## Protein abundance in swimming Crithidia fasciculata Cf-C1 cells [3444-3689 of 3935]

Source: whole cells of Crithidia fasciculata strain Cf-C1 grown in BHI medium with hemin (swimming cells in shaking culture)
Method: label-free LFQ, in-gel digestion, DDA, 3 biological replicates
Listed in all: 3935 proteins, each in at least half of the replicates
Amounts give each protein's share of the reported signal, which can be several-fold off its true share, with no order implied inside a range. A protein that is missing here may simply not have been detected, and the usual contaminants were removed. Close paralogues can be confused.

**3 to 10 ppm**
{"Gene": "CFAC1_010012500", "Protein": "hypothetical protein, conserved"}
{"Gene": "CFAC1_010017900", "Protein": "puromycin-sensitive aminopeptidase-like protein"}
{"Gene": "CFAC1_020007200", "Protein": "hypothetical protein, conserved"}
{"Gene": "CFAC1_020008400", "Protein": "hydrogenase, putative"}
{"Gene": "CFAC1_020008700", "Protein": "PDZ domain (Also known as DHR or GLGF), putative"}
{"Gene": "CFAC1_020012500", "Protein": "hypothetical protein, conserved"}
{"Gene": "CFAC1_020019300", "Protein": "prefoldin subunit, putative"}
{"Gene": "CFAC1_020019400", "Protein": "hypothetical protein, conserved"}
{"Gene": "CFAC1_020022800", "Protein": "MIX protein"}
{"Gene": "CFAC1_030007200", "Protein": "exosome complex exonuclease RRP40, putative"}
{"Gene": "CFAC1_030009600", "Protein": "adenosine monophosphate deaminase-like protein"}
{"Gene": "CFAC1_030011200", "Protein": "Phytanoyl-CoA dioxygenase (PhyH), putative"}
{"Gene": "CFAC1_030013100", "Protein": "ADP-ribosylation factor, putative"}
{"Gene": "CFAC1_030018600", "Protein": "hypothetical protein, conserved"}
{"Gene": "CFAC1_040011700", "Protein": "GP63, leishmanolysin"}
{"Gene": "CFAC1_040014100", "Protein": "endonuclease G, putative"}
{"Gene": "CFAC1_040015800", "Protein": "hypothetical protein, conserved"}
{"Gene": "CFAC1_040016200", "Protein": "hypothetical protein, conserved"}
{"Gene": "CFAC1_050007100", "Protein": "hypothetical protein, conserved"}
{"Gene": "CFAC1_050023300", "Protein": "ATP-dependent helicase, putative"}
{"Gene": "CFAC1_050023500", "Protein": "Bromodomain, putative"}
{"Gene": "CFAC1_060005800", "Protein": "Leucine rich repeat, putative"}
{"Gene": "CFAC1_060008600", "Protein": "Cytochrome b5-like Heme/Steroid binding domain/Fatty acid hydroxylase superfamily, putative"}
{"Gene": "CFAC1_060009100", "Protein": "protein kinase, putative"}
{"Gene": "CFAC1_060012400", "Protein": "hypothetical protein, conserved"}
{"Gene": "CFAC1_060014600", "Protein": "Galactose oxidase, central domain containing protein, putative"}
{"Gene": "CFAC1_060015400", "Protein": "hypothetical protein, conserved"}
{"Gene": "CFAC1_070005600", "Protein": "hypothetical protein, conserved"}
{"Gene": "CFAC1_070010100", "Protein": "tetratricopeptide repeat (TPR) protein"}
{"Gene": "CFAC1_070010900", "Protein": "transcription modulator/accessory protein, putative"}
{"Gene": "CFAC1_070013800", "Protein": "hypothetical protein, conserved"}
{"Gene": "CFAC1_070019000", "Protein": "Organic solute transporter Ostalpha, putative"}
{"Gene": "CFAC1_070019700", "Protein": "tatD related deoxyribonuclease, putative"}
{"Gene": "CFAC1_070020200", "Protein": "Flagellar-associated PapD-like, putative"}
{"Gene": "CFAC1_080005700", "Protein": "Ubiquitin-like modifier-activating enzyme ATG7, putative"}
{"Gene": "CFAC1_080016200", "Protein": "centrin, putative"}
{"Gene": "CFAC1_080018250", "Protein": "RNA recognition motif. (a.k.a. RRM, RBD, or RNP domain), putative"}
{"Gene": "CFAC1_080020200", "Protein": "Domain of unknown function (DUF3437), putative"}
{"Gene": "CFAC1_090012400", "Protein": "P-type ATPase, putative"}
{"Gene": "CFAC1_090014900", "Protein": "Myb-like DNA-binding domain containing protein, putative"}
{"Gene": "CFAC1_090021100", "Protein": "hypothetical protein, conserved"}
{"Gene": "CFAC1_100015500", "Protein": "ATP-dependent DNA helicase, putative"}
{"Gene": "CFAC1_100017900", "Protein": "hypothetical protein, conserved"}
{"Gene": "CFAC1_100018700", "Protein": "hypothetical protein, conserved"}
{"Gene": "CFAC1_100019900", "Protein": "hypothetical protein, conserved"}
{"Gene": "CFAC1_100021000", "Protein": "Exonuclease, putative"}
{"Gene": "CFAC1_110012100", "Protein": "Protein of unknown function (DUF1253), putative"}
{"Gene": "CFAC1_110013600", "Protein": "hypothetical protein, conserved"}
{"Gene": "CFAC1_110016200", "Protein": "fatty acid elongase, putative"}
{"Gene": "CFAC1_110021000", "Protein": "COQ9, putative"}
{"Gene": "CFAC1_110021900", "Protein": "Kinesin motor domain containing protein, putative"}
{"Gene": "CFAC1_120009400", "Protein": "proteasome 26S non-ATPase subunit 9, putative"}
{"Gene": "CFAC1_120016100", "Protein": "Membrane transport protein, putative"}
{"Gene": "CFAC1_120016600", "Protein": "COP9 signalosome complex subunit 5, putative"}
{"Gene": "CFAC1_120016700", "Protein": "hypothetical protein, conserved"}
{"Gene": "CFAC1_120021500", "Protein": "Arrestin (or S-antigen), N-terminal domain containing protein, putative"}
{"Gene": "CFAC1_120022800", "Protein": "hypothetical protein, conserved"}
{"Gene": "CFAC1_120028300", "Protein": "Putative snoRNA binding domain containing protein, putative"}
{"Gene": "CFAC1_130005500", "Protein": "protein kinase, putative"}
{"Gene": "CFAC1_130014700", "Protein": "Adenylate cyclase associated (CAP) C terminal, putative"}
{"Gene": "CFAC1_130028400", "Protein": "peroxin 14, putative"}
{"Gene": "CFAC1_140006500", "Protein": "hypothetical protein, conserved"}
{"Gene": "CFAC1_140010300", "Protein": "hypothetical protein, conserved"}
{"Gene": "CFAC1_140023400", "Protein": "hypothetical protein, conserved"}
{"Gene": "CFAC1_140024700", "Protein": "chaperone protein DNAj, putative"}
{"Gene": "CFAC1_150009100", "Protein": "terbinafine resistance locus protein (yip1)"}
{"Gene": "CFAC1_150013500", "Protein": "SET domain containing protein, putative"}
{"Gene": "CFAC1_150015900", "Protein": "hypothetical protein"}
{"Gene": "CFAC1_150016500", "Protein": "PAP2 superfamily, putative"}
{"Gene": "CFAC1_150017800", "Protein": "hypothetical protein, conserved"}
{"Gene": "CFAC1_150023500", "Protein": "HIT domain containing protein, putative"}
{"Gene": "CFAC1_160008600", "Protein": "Vps51/Vps67, putative"}
{"Gene": "CFAC1_160013000", "Protein": "Glycosyltransferase (GlcNAc), putative"}
{"Gene": "CFAC1_160015900", "Protein": "hypothetical protein"}
{"Gene": "CFAC1_160018600", "Protein": "hypothetical protein, conserved"}
{"Gene": "CFAC1_160018700", "Protein": "hypothetical protein, conserved"}
{"Gene": "CFAC1_160019000", "Protein": "hypothetical protein"}
{"Gene": "CFAC1_170006600", "Protein": "Qb-SNARE protein, putative"}
{"Gene": "CFAC1_170021200", "Protein": "hypothetical protein, conserved"}
{"Gene": "CFAC1_170026600", "Protein": "hypothetical protein, conserved"}
{"Gene": "CFAC1_170027500", "Protein": "RNasePH-like protein"}
{"Gene": "CFAC1_170028700", "Protein": "hypothetical protein, conserved"}
{"Gene": "CFAC1_170029100", "Protein": "hypothetical protein, conserved"}
{"Gene": "CFAC1_170031300", "Protein": "N-acyl-L-amino acid amidohydrolase, putative"}
{"Gene": "CFAC1_180006400", "Protein": "anti-silencing protein asf 1-like protein"}
{"Gene": "CFAC1_180010100", "Protein": "Metallo-dependent phosphatase-like domain-containing protein"}
{"Gene": "CFAC1_180012200", "Protein": "DNA-directed RNA polymerase 2, RPB12 subunit, putative"}
{"Gene": "CFAC1_180015900", "Protein": "ATP-dependent RNA helicase, putative"}
{"Gene": "CFAC1_180027900", "Protein": "2,4-dienoyl-coa reductase-like protein"}
{"Gene": "CFAC1_190006600", "Protein": "Qa-SNARE protein"}
{"Gene": "CFAC1_190008000", "Protein": "hypothetical protein, conserved"}
{"Gene": "CFAC1_190014300", "Protein": "RIC1, putative"}
{"Gene": "CFAC1_190020700", "Protein": "exportin 1, putative"}
{"Gene": "CFAC1_190021400", "Protein": "hypothetical protein, conserved"}
{"Gene": "CFAC1_190038700", "Protein": "HD domain containing protein, putative"}
{"Gene": "CFAC1_190039500", "Protein": "hypothetical protein, conserved"}
{"Gene": "CFAC1_190039600", "Protein": "Complex1_LYR-like, putative"}
{"Gene": "CFAC1_190041700", "Protein": "hypothetical protein, conserved"}
{"Gene": "CFAC1_190042400", "Protein": "phosphatidate cytidylyltransferase-like protein"}
{"Gene": "CFAC1_200006400", "Protein": "phosphoglycerate mutase protein, putative"}
{"Gene": "CFAC1_200006500", "Protein": "Putative zinc finger motif, C2HC5-type/ASCH domain containing protein, putative"}
{"Gene": "CFAC1_200013600", "Protein": "FAD dependent oxidoreductase, putative"}
{"Gene": "CFAC1_200017000", "Protein": "Cyclic nucleotide-binding domain containing protein, putative"}
{"Gene": "CFAC1_200018000", "Protein": "tryparedoxin-like protein"}
{"Gene": "CFAC1_200021800", "Protein": "Asparagine synthase, putative"}
{"Gene": "CFAC1_200023800", "Protein": "ATP-binding cassette protein subfamily H, member 2, putative"}
{"Gene": "CFAC1_200027400", "Protein": "hypothetical protein, conserved"}
{"Gene": "CFAC1_200029000", "Protein": "Leucine rich repeat/Leucine Rich Repeat, putative"}
{"Gene": "CFAC1_200030000", "Protein": "Leucine-rich repeat, putative"}
{"Gene": "CFAC1_200035300", "Protein": "actin-like protein, putative"}
{"Gene": "CFAC1_210012100", "Protein": "UDP-galactose transporter, putative"}
{"Gene": "CFAC1_210018300", "Protein": "hypothetical protein, conserved"}
{"Gene": "CFAC1_210021100", "Protein": "hypothetical protein, conserved"}
{"Gene": "CFAC1_210021600", "Protein": "Surfeit locus protein 6, putative"}
{"Gene": "CFAC1_210025900", "Protein": "potassium voltage-gated channel, putative"}
{"Gene": "CFAC1_210032400", "Protein": "hypothetical protein, conserved"}
{"Gene": "CFAC1_210036300", "Protein": "hypothetical protein, conserved"}
{"Gene": "CFAC1_210037000", "Protein": "dynein intermediate chain, putative"}
{"Gene": "CFAC1_220009400", "Protein": "hypothetical protein, conserved"}
{"Gene": "CFAC1_220022300", "Protein": "PRP38 family, putative"}
{"Gene": "CFAC1_220024700", "Protein": "hypothetical protein, conserved"}
{"Gene": "CFAC1_220026700", "Protein": "hypothetical protein, conserved"}
{"Gene": "CFAC1_220026900", "Protein": "Trm112p-like protein, putative"}
{"Gene": "CFAC1_220027000", "Protein": "HD domain containing protein, putative"}
{"Gene": "CFAC1_220037800", "Protein": "Leucine Rich repeats (2 copies), putative"}
{"Gene": "CFAC1_230009400", "Protein": "Pex2 / Pex12 amino terminal region/Ring finger domain containing protein, putative"}
{"Gene": "CFAC1_230009700", "Protein": "hypothetical protein, conserved"}
{"Gene": "CFAC1_230014400", "Protein": "TLP18.3, Psb32 and MOLO-1 founding proteins of phosphatase, putative"}
{"Gene": "CFAC1_230023900", "Protein": "calpain protease-like protein"}
{"Gene": "CFAC1_230024500", "Protein": "mitogen-activated protein kinase, putative"}
{"Gene": "CFAC1_230030400", "Protein": "NUC173 domain containing protein, putative"}
{"Gene": "CFAC1_230033600", "Protein": "eukaryotic translation initiation factor eIF-4E, putative"}
{"Gene": "CFAC1_230034300", "Protein": "diacylglycerol acyltransferase, putative"}
{"Gene": "CFAC1_230036600", "Protein": "hypothetical protein, conserved"}
{"Gene": "CFAC1_230036900", "Protein": "Cupin-like domain containing protein, putative"}
{"Gene": "CFAC1_230043000", "Protein": "hypothetical protein, conserved"}
{"Gene": "CFAC1_230050300", "Protein": "hypothetical protein"}
{"Gene": "CFAC1_230050600", "Protein": "hypothetical protein, conserved"}
{"Gene": "CFAC1_240023500", "Protein": "hypothetical protein, conserved"}
{"Gene": "CFAC1_240026900", "Protein": "ADP-ribosylation factor-like 2, arl2, putative"}
{"Gene": "CFAC1_240030800", "Protein": "Protein kinase domain/EF-hand domain containing protein, putative"}
{"Gene": "CFAC1_240032800", "Protein": "hypothetical protein, conserved"}
{"Gene": "CFAC1_240034200", "Protein": "Protein of unknown function (DUF2838), putative"}
{"Gene": "CFAC1_240047500", "Protein": "ERAD-associated E3 ubiquitin-protein ligase HRD1, putative"}
{"Gene": "CFAC1_250011000", "Protein": "hypothetical protein, conserved"}
{"Gene": "CFAC1_250013800", "Protein": "GPI transamidase component Tta2, putative"}
{"Gene": "CFAC1_250017000", "Protein": "hypothetical protein"}
{"Gene": "CFAC1_250018300", "Protein": "hypothetical protein, conserved"}
{"Gene": "CFAC1_250020400", "Protein": "GPI alpha-mannosyltransferase III"}
{"Gene": "CFAC1_250028200", "Protein": "exoribonuclease 2, putative"}
{"Gene": "CFAC1_250028700", "Protein": "DEAD box RNA helicase, putative"}
{"Gene": "CFAC1_250029000", "Protein": "major vault protein, putative"}
{"Gene": "CFAC1_250029500", "Protein": "T-lymphocyte triggering factor, putative"}
{"Gene": "CFAC1_250031400", "Protein": "serine/threonine protein phosphatase, putative"}
{"Gene": "CFAC1_250033500", "Protein": "vacuolar protein sorting-associated protein 45- like protein"}
{"Gene": "CFAC1_250047100", "Protein": "hypothetical protein, conserved"}
{"Gene": "CFAC1_250053500", "Protein": "notchless homolog, putative"}
{"Gene": "CFAC1_260007100", "Protein": "cysteine peptidase, Clan CA, family C2, putative"}
{"Gene": "CFAC1_260007400", "Protein": "hypothetical protein, conserved"}
{"Gene": "CFAC1_260013200", "Protein": "nucleotide-binding protein, putative"}
{"Gene": "CFAC1_260013500", "Protein": "hypothetical protein, conserved"}
{"Gene": "CFAC1_260018000", "Protein": "hypothetical protein, conserved"}
{"Gene": "CFAC1_260022400", "Protein": "Alpha/beta hydrolase family, putative"}
{"Gene": "CFAC1_260024200", "Protein": "spliceosome-associated protein, putative"}
{"Gene": "CFAC1_260025900", "Protein": "hypothetical protein, conserved"}
{"Gene": "CFAC1_260026500", "Protein": "hypothetical protein, conserved"}
{"Gene": "CFAC1_260028800", "Protein": "hypothetical protein"}
{"Gene": "CFAC1_260029400", "Protein": "Histone-binding protein RBBP4 or subunit C of CAF1 complex/WD domain, G-beta repeat, putative"}
{"Gene": "CFAC1_260029700", "Protein": "autophagy protein 5 (ATG5)"}
{"Gene": "CFAC1_260030400", "Protein": "mitochondrial carrier protein-like protein"}
{"Gene": "CFAC1_260033100", "Protein": "U3 small nuclear ribonucleoprotein (snRNP), putative"}
{"Gene": "CFAC1_260035600", "Protein": "3-nucleotidase/nuclease, putative"}
{"Gene": "CFAC1_260037800", "Protein": "CRAL/TRIO, N-terminal domain/CRAL/TRIO domain containing protein, putative"}
{"Gene": "CFAC1_260038600", "Protein": "hypothetical protein, conserved"}
{"Gene": "CFAC1_260050300", "Protein": "hypothetical protein, conserved"}
{"Gene": "CFAC1_260053000", "Protein": "FUN14 family, putative"}
{"Gene": "CFAC1_260057700", "Protein": "Ankyrin repeats (3 copies), putative"}
{"Gene": "CFAC1_260062000", "Protein": "Leucine rich repeat, putative"}
{"Gene": "CFAC1_270036900", "Protein": "amino acid permease"}
{"Gene": "CFAC1_270037000", "Protein": "amino acid permease"}
{"Gene": "CFAC1_270046500", "Protein": "Thioredoxin-like, putative"}
{"Gene": "CFAC1_270047200", "Protein": "GP63, leishmanolysin"}
{"Gene": "CFAC1_270062200", "Protein": "Regulator of chromosome condensation (RCC1) repeat, putative"}
{"Gene": "CFAC1_270062700", "Protein": "RNA recognition motif. (a.k.a. RRM, RBD, or RNP domain), putative"}
{"Gene": "CFAC1_280010000", "Protein": "Mpv17 / PMP22 family, putative"}
{"Gene": "CFAC1_280010100", "Protein": "WD domain, G-beta repeat, putative"}
{"Gene": "CFAC1_280018800", "Protein": "nicotinate phosphoribosyltransferase, putative"}
{"Gene": "CFAC1_280028600", "Protein": "D-tyrosyl-tRNA deacylase, putative"}
{"Gene": "CFAC1_280034400", "Protein": "Putative GTPase activating protein for Arf, putative"}
{"Gene": "CFAC1_280038900", "Protein": "NADH-ubiquinone oxidoreductase complex I subunit, putative"}
{"Gene": "CFAC1_280040700", "Protein": "hypothetical protein, conserved"}
{"Gene": "CFAC1_280041000", "Protein": "hypothetical protein, conserved"}
{"Gene": "CFAC1_280045600", "Protein": "phosphoglycerate mutase family member 5, putative"}
{"Gene": "CFAC1_280050000", "Protein": "chaperone protein DNAj, putative"}
{"Gene": "CFAC1_280052600", "Protein": "WD domain, G-beta repeat, putative"}
{"Gene": "CFAC1_280056700", "Protein": "hypothetical protein, conserved"}
{"Gene": "CFAC1_280057000", "Protein": "hypothetical protein, conserved"}
{"Gene": "CFAC1_280062400", "Protein": "hypothetical protein, conserved"}
{"Gene": "CFAC1_280067700", "Protein": "hypothetical protein, conserved"}
{"Gene": "CFAC1_280071400", "Protein": "target of rapamycin (TOR) kinase 1, putative"}
{"Gene": "CFAC1_280076100", "Protein": "hypothetical protein, conserved"}
{"Gene": "CFAC1_280079900", "Protein": "delta-6 fatty acid desaturase"}
{"Gene": "CFAC1_290010000", "Protein": "pseudouridylate synthase-like protein"}
{"Gene": "CFAC1_290013900", "Protein": "hypothetical protein, conserved"}
{"Gene": "CFAC1_290016600", "Protein": "heat shock 70 protein-like protein"}
{"Gene": "CFAC1_290019300", "Protein": "Axonemal dynein light chain, putative"}
{"Gene": "CFAC1_290021800", "Protein": "Cupin-like domain containing protein, putative"}
{"Gene": "CFAC1_290023900", "Protein": "hypothetical protein, conserved"}
{"Gene": "CFAC1_290027900", "Protein": "unspecified product"}
{"Gene": "CFAC1_290031100", "Protein": "tRNA pseudouridine synthase, putative"}
{"Gene": "CFAC1_290031800", "Protein": "DNA-directed RNA polymerase III subunit C1, putative"}
{"Gene": "CFAC1_290037000", "Protein": "CBF/Mak21 family, putative"}
{"Gene": "CFAC1_290043700", "Protein": "ATP-dependent RNA helicase-like protein"}
{"Gene": "CFAC1_290046700", "Protein": "tyrosine phosphatase isoform, putative"}
{"Gene": "CFAC1_290048500", "Protein": "Short calmodulin-binding motif containing conserved Ile and Gln residues, putative"}
{"Gene": "CFAC1_290058100", "Protein": "serine acetyltransferase"}
{"Gene": "CFAC1_290059700", "Protein": "protein kinase, putative"}
{"Gene": "CFAC1_290060300", "Protein": "exosome subunit rrp6p homologue, putative"}
{"Gene": "CFAC1_290061500", "Protein": "hypothetical protein, conserved"}
{"Gene": "CFAC1_290067500", "Protein": "Inositol-pentakisphosphate 2-kinase, putative"}
{"Gene": "CFAC1_290071900", "Protein": "hypothetical protein, conserved"}
{"Gene": "CFAC1_290073500", "Protein": "FHA domain containing protein, putative"}
{"Gene": "CFAC1_290075400", "Protein": "WD domain, G-beta repeat, putative"}
{"Gene": "CFAC1_300005900", "Protein": "hypothetical protein, conserved"}
{"Gene": "CFAC1_300009300", "Protein": "rrp44p homologue, putative"}
{"Gene": "CFAC1_300016500", "Protein": "oxidoreductase-like protein"}
{"Gene": "CFAC1_300017700", "Protein": "Pentatricopeptide repeat domain containing protein, putative"}
{"Gene": "CFAC1_300018400", "Protein": "ATP-grasp domain containing protein, putative"}
{"Gene": "CFAC1_300020000", "Protein": "AMP-binding enzyme, putative"}
{"Gene": "CFAC1_300028200", "Protein": "hypothetical protein, conserved"}
{"Gene": "CFAC1_300034400", "Protein": "DNA-directed RNA polymerase-like protein"}
{"Gene": "CFAC1_300036900", "Protein": "DNA topoisomerase ii"}
{"Gene": "CFAC1_300041900", "Protein": "MYND finger containing protein, putative"}
{"Gene": "CFAC1_300042400", "Protein": "splicing factor 3B subunit 1, putative"}
{"Gene": "CFAC1_300044000", "Protein": "hypothetical protein, conserved"}
{"Gene": "CFAC1_300070000", "Protein": "hypothetical protein, conserved"}
{"Gene": "CFAC1_300079100", "Protein": "Poly (ADP-ribose) glycohydrolase (PARG), putative"}
{"Gene": "CFAC1_300079400", "Protein": "Leucine carboxyl methyltransferase/Cupin-like domain containing protein, putative"}
{"Gene": "CFAC1_300083000", "Protein": "Peroxin 19"}
{"Gene": "CFAC1_300084700", "Protein": "hypothetical protein, conserved"}
{"Gene": "CFAC1_300087000", "Protein": "NADH-ubiquinone oxidoreductase B18 subunit (NDUFB7), putative"}
{"Gene": "CFAC1_300088800", "Protein": "hypothetical protein, conserved"}
{"Gene": "CFAC1_300097600", "Protein": "hypothetical protein, conserved"}
{"Gene": "CFAC1_300099300", "Protein": "adenosine monophosphate deaminase-like protein"}
{"Gene": "CFAC1_300101500", "Protein": "hypothetical protein, conserved"}
{"Gene": "CFAC1_300103800", "Protein": "50S ribosome-binding GTPase, putative"}